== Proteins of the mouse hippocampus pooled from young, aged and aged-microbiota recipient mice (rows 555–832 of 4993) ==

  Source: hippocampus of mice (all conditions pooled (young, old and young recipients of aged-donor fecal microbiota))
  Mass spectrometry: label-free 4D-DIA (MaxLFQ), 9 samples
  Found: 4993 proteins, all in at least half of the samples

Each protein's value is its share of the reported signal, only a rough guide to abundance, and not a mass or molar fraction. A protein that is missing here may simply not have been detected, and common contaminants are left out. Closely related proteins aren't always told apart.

Calb2 [Q08331]: 0.025%; Ppp5c [Q60676]: 0.025%; Cbr1 [P48758]: 0.025%; Camk1d [Q8BW96]: 0.025%; Psma6 [Q9QUM9]: 0.025%; Ndrg3 [Q9QYF9]: 0.025%; Cct3 [P80318]: 0.025%; Tbc1d10b [Q8BHL3]: 0.025%.
Anp32a [O35381]: 0.025%; Samm50 [Q8BGH2]: 0.025%; Tmed10 [Q9D1D4]: 0.025%; Ptk2b [Q9QVP9]: 0.024%; Cdh2 [P15116]: 0.024%; Rad23b [P54728]: 0.024%; Agap3 [Q8VHH5]: 0.024%; Hadh [Q61425]: 0.024%.
Aldh6a1 [Q9EQ20]: 0.024%; Ptpa [P58389]: 0.024%; Rab1a [P62821]: 0.024%; Apoo [Q9DCZ4]: 0.024%; Usp5 [P56399]: 0.024%; Prkce [P16054]: 0.024%; Gatd3 [Q9D172]: 0.024%; Slc6a1 [P31648]: 0.024%.
Dpp6 [Q9Z218]: 0.024%; Hnrnpl [Q8R081]: 0.024%; Sh3bgrl [Q9JJU8]: 0.024%; H2az1/H2az2 [P0C0S6]: 0.024%; Anxa6 [P14824]: 0.023%; Actn1 [Q7TPR4]: 0.023%; Ppm1e [Q80TL0]: 0.023%; Get3 [O54984]: 0.023%.
Cyfip1 [Q7TMB8]: 0.023%; Dpp10 [Q6NXK7]: 0.023%; Hsph1 [Q61699]: 0.023%; Sypl1 [O09117]: 0.023%; Phb2 [O35129]: 0.023%; Mlf2 [Q99KX1]: 0.023%; Brk1 [Q91VR8]: 0.023%; Vps11 [Q91W86]: 0.023%.
Pitpnb [P53811]: 0.023%; Lasp1 [Q61792]: 0.023%; Pdhx [Q8BKZ9]: 0.022%; Rab18 [P35293]: 0.022%; Cct7 [P80313]: 0.022%; Ak4 [Q9WUR9]: 0.022%; Tmem65 [Q4VAE3]: 0.022%; Ahcy [P50247]: 0.022%.
Cnrip1 [Q5M8N0]: 0.022%; Elavl1 [P70372]: 0.022%; Anxa7 [Q07076]: 0.022%; Nebl [Q9DC07]: 0.022%; Clasp2 [Q8BRT1]: 0.022%; Rps8 [P62242]: 0.022%; Ncl [P09405]: 0.022%; Glrx3 [Q9CQM9]: 0.022%.
Iars2 [Q8BIJ6]: 0.022%; Myo5a [Q99104]: 0.021%; Aldh1l1 [Q8R0Y6]: 0.021%; Abr [Q5SSL4]: 0.021%; Tst [P52196]: 0.021%; Mobp [Q9D2P8]: 0.021%; Ank2 [Q8C8R3]: 0.021%; Lxn [P70202]: 0.021%.
Ppid [Q9CR16]: 0.021%; Acsl6 [Q91WC3]: 0.021%; Ivd [Q9JHI5]: 0.021%; Gnaq [P21279]: 0.021%; Kcnab2 [P62482]: 0.021%; Ogt [Q8CGY8]: 0.021%; Nceh1 [Q8BLF1]: 0.021%; Pgm1 [Q9D0F9]: 0.021%.
Eif4b [Q8BGD9]: 0.021%; Dynlt3 [P56387]: 0.021%; Septin9 [Q80UG5]: 0.021%; Rps13 [P62301]: 0.021%; Tbca [P48428]: 0.021%; Psmc4 [P54775]: 0.021%; Khdrbs1 [Q60749]: 0.021%; Cmpk1 [Q9DBP5]: 0.021%.
Akr1a1 [Q9JII6]: 0.021%; Apoa1 [Q00623]: 0.021%; Gpd1l [Q3ULJ0]: 0.021%; Wdr7 [Q920I9]: 0.02%; Kif5c [P28738]: 0.02%; Etfdh [Q921G7]: 0.02%; Aamdc [Q8R0P4]: 0.02%; Dctn2 [Q99KJ8]: 0.02%.
Sars1 [P26638]: 0.02%; Gpx4 [O70325]: 0.02%; Nras [P08556]: 0.02%; Ppp1cc [P63087]: 0.02%; Naga [Q9QWR8]: 0.02%; Ndufa8 [Q9DCJ5]: 0.02%; Psma3 [O70435]: 0.02%; Hnrnpc [Q9Z204]: 0.02%.
Actn4 [P57780]: 0.02%; Pcca [Q91ZA3]: 0.02%; Aldh7a1 [Q9DBF1]: 0.02%; Nt5dc3 [Q3UHB1]: 0.02%; Unc13a [Q4KUS2]: 0.02%; Cul4a [Q3TCH7]: 0.02%; Ddt [O35215]: 0.02%; Dlg3 [P70175]: 0.02%.
Acyp1 [P56376]: 0.02%; Iqsec1 [Q8R0S2]: 0.02%; Letm1 [Q9Z2I0]: 0.02%; Gna13 [P27601]: 0.02%; Pc [Q05920]: 0.02%; Ncs1 [Q8BNY6]: 0.02%; Ctbp1 [O88712]: 0.02%; Rpl7 [P14148]: 0.019%.
Hnrnpul2 [Q00PI9]: 0.019%; Ola1 [Q9CZ30]: 0.019%; Cap2 [Q9CYT6]: 0.019%; Pcyt2 [Q922E4]: 0.019%; Cpe [Q00493]: 0.019%; Slc3a2 [P10852]: 0.019%; Cntnap1 [O54991]: 0.019%; Cdc37 [Q61081]: 0.019%.
S100a13 [P97352]: 0.019%; Rab6b [P61294]: 0.019%; Hadhb [Q99JY0]: 0.019%; Sh3glb2 [Q8R3V5]: 0.019%; Idh1 [O88844]: 0.019%; Sgip1 [Q8VD37]: 0.019%; Prkar1a [Q9DBC7]: 0.019%; Srsf1 [Q6PDM2]: 0.019%.
Psme1 [P97371]: 0.019%; Tcp1 [P11983]: 0.019%; Lin7c [O88952]: 0.019%; Khsrp [Q3U0V1]: 0.019%; Lin7a [Q8JZS0]: 0.019%; Ppa1 [Q9D819]: 0.019%; Pclo [Q9QYX7]: 0.019%; Slc6a17 [Q8BJI1]: 0.019%.
Cops3 [O88543]: 0.019%; Fasn [P19096]: 0.019%; Crk [Q64010]: 0.019%; Borcs7 [Q9CRC6]: 0.019%; Paics [Q9DCL9]: 0.019%; Txnrd1 [Q9JMH6]: 0.019%; Tceal5 [Q8CCT4]: 0.019%; Cacng8 [Q8VHW2]: 0.018%.
Hnrnpm [Q9D0E1]: 0.018%; Itpa [Q9D892]: 0.018%; Adcy9 [P51830]: 0.018%; Bpnt1 [Q9Z0S1]: 0.018%; Rpl13 [P47963]: 0.018%; Dnaja2 [Q9QYJ0]: 0.018%; Ociad2 [Q9D8W7]: 0.018%; Gps1 [Q99LD4]: 0.018%.
Acat1 [Q8QZT1]: 0.018%; Napa [Q9DB05]: 0.018%; Mark1 [Q8VHJ5]: 0.018%; Gnb5 [P62881]: 0.018%; Ndufa6 [Q9CQZ5]: 0.018%; Gabra1 [P62812]: 0.018%; Rufy3 [Q9D394]: 0.018%; Ap3b2 [Q9JME5]: 0.018%.
Eif5a2 [Q8BGY2]: 0.018%; Prkar2a [P12367]: 0.018%; Synpo [Q8CC35]: 0.018%; Tmod2 [Q9JKK7]: 0.018%; Rps12 [P63323]: 0.018%; Cyb5b [Q9CQX2]: 0.018%; Ndrg1 [Q62433]: 0.018%; Gnai1 [B2RSH2]: 0.018%.
Gars1 [Q9CZD3]: 0.018%; Rpl27a [P14115]: 0.018%; Hnrnpd [Q60668]: 0.018%; Timm8a1 [Q9WVA2]: 0.018%; Rps19 [Q9CZX8]: 0.018%; Slc44a1 [Q6X893]: 0.018%; Cyld [Q80TQ2]: 0.018%; Thop1 [Q8C1A5]: 0.017%.
Prps1 [Q9D7G0]: 0.017%; Plxna1 [P70206]: 0.017%; Ndufa9 [Q9DC69]: 0.017%; Cttn [Q60598]: 0.017%; Ube2m [P61082]: 0.017%; Epb41l1 [Q9Z2H5]: 0.017%; Rps28 [P62858]: 0.017%; Cst3 [P21460]: 0.017%.
Camkk2 [Q8C078]: 0.017%; Aars1 [Q8BGQ7]: 0.017%; Ddx3y [Q62095]: 0.017%; Dnajb2 [Q9QYI5]: 0.017%; Vim [P20152]: 0.017%; Arhgef2 [Q60875]: 0.017%; Nsfl1c [Q9CZ44]: 0.017%; Faah [O08914]: 0.017%.
Mcu [Q3UMR5]: 0.017%; Ddx5 [Q61656]: 0.017%; Wbp2 [P97765]: 0.017%; Svop [Q8BFT9]: 0.017%; Ndufb7 [Q9CR61]: 0.017%; Grin1 [P35438]: 0.017%; Ppfia3 [P60469]: 0.017%; Psmc2 [P46471]: 0.017%.
Acaa2 [Q8BWT1]: 0.017%; Ppp1r9b [Q6R891]: 0.017%; Dpysl5 [Q9EQF6]: 0.017%; Trim2 [Q9ESN6]: 0.017%; Ppm1h [Q3UYC0]: 0.017%; Gmps [Q3THK7]: 0.017%; Dgkb [Q6NS52]: 0.017%; Rapgef2 [Q8CHG7]: 0.017%.
Clta [O08585]: 0.017%; Hspa1b [P17879]: 0.017%; Psmc3 [O88685]: 0.017%; Vamp3 [P63024]: 0.017%; Scamp1 [Q8K021]: 0.017%; Prkar2b [P31324]: 0.016%; Psmb2 [Q9R1P3]: 0.016%; Rps6 [P62754]: 0.016%.
Me3 [Q8BMF3]: 0.016%; Mgll [O35678]: 0.016%; Fkbp3 [Q62446]: 0.016%; Lancl2 [Q9JJK2]: 0.016%; Rogdi [Q3TDK6]: 0.016%; Kctd8 [Q50H33]: 0.016%; Mark2 [Q05512]: 0.016%; Sub1 [P11031]: 0.016%.
Spr [Q64105]: 0.016%; Rps20 [P60867]: 0.016%; St13 [Q99L47]: 0.016%; Nlgn3 [Q8BYM5]: 0.016%; Maob [Q8BW75]: 0.016%; Vapb [Q9QY76]: 0.016%; Psmd14 [O35593]: 0.016%; Gng12 [Q9DAS9]: 0.016%.
Ranbp1 [P34022]: 0.016%; Lrp1 [Q91ZX7]: 0.016%; Mapk8ip1 [Q9WVI9]: 0.016%; Fbxl16 [A2RT62]: 0.016%; Isoc2a [P85094]: 0.016%; Farsb [Q9WUA2]: 0.016%; Arhgap1 [Q5FWK3]: 0.016%; Sorbs1 [Q62417]: 0.016%.
Ak3 [Q9WTP7]: 0.016%; Gabrb1 [P50571]: 0.016%; Gnas [P63094]: 0.016%; Pfdn1 [Q9CWM4]: 0.016%; Cd82 [P40237]: 0.016%; P4hb [P09103]: 0.016%; Stxbp5 [Q8K400]: 0.016%; Cacna2d1 [O08532]: 0.016%.
Ddhd2 [Q80Y98]: 0.016%; Dars1 [Q922B2]: 0.016%; Farp1 [F8VPU2]: 0.016%; Magoh/Magohb [P61327]: 0.015%; Prepl [Q8C167]: 0.015%; Prmt5 [Q8CIG8]: 0.015%; Gltp [Q9JL62]: 0.015%; Comtd1 [Q8BIG7]: 0.015%.
Src [P05480]: 0.015%; Snap47 [Q8R570]: 0.015%; Rbm3 [O89086]: 0.015%; Cct4 [P80315]: 0.015%; Pgls [Q9CQ60]: 0.015%; Nudc [O35685]: 0.015%; Snph [Q80U23]: 0.015%; Ap2s1 [P62743]: 0.015%.
Kpnb1 [P70168]: 0.015%; Maoa [Q64133]: 0.015%; Pfdn2 [O70591]: 0.015%; Cndp2 [Q9D1A2]: 0.015%; Dnajc6 [Q80TZ3]: 0.015%; Nme7 [Q9QXL8]: 0.015%; Usp9x [P70398]: 0.015%; Prkcg [P63318]: 0.015%.
Rpl22 [P67984]: 0.015%; Atp5mk [Q78IK2]: 0.015%; Dctn1 [O08788]: 0.015%; Mpst [Q99J99]: 0.015%; Snx12 [O70493]: 0.015%; Me1 [P06801]: 0.015%.